# Caenorhabditis elegans C30H7.2 – Thioredoxin domain-containing protein [G5EFF8]

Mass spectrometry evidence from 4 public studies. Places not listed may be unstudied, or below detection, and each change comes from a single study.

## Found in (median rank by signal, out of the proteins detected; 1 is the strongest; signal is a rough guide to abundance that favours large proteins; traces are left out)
- whole body	no. 1200 of 5100 (3 studies, 970 to 1300)
- larva	no. 1100 of 3300 (1 study)
- dauer larva	no. 1300 of 3100 (1 study)